**trmB (tRNA (guanine-N(7)-)-methyltransferase) in Staphylococcus aureus**

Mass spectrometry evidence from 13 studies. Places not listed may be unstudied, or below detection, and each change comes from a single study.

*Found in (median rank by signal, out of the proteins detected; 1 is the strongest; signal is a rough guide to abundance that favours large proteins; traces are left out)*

- cultured cells  rank 930 of 1500 (11 studies, middle half 780 to 1000)

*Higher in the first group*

- Staphylococcus aureus USA300 JE2 strains grown in Mueller-Hinton broth; monensin-resistant mutant 2 vs susceptible parent strain: 1.3-fold (n=2)
- Staphylococcus aureus JE2 (MRSA) cultures grown on agar; growth in milk vs growth on bovine serum: 3.8-fold (n=5)

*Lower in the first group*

- cells of Staphylococcus aureus USA300 LAC grown in TSB; 16 h vs 3 h of growth: 1.8-fold (n=4)
- Staphylococcus aureus JE2 (MRSA) cultures grown on agar; growth on bovine serum vs growth on BHI: 2.5-fold (n=5)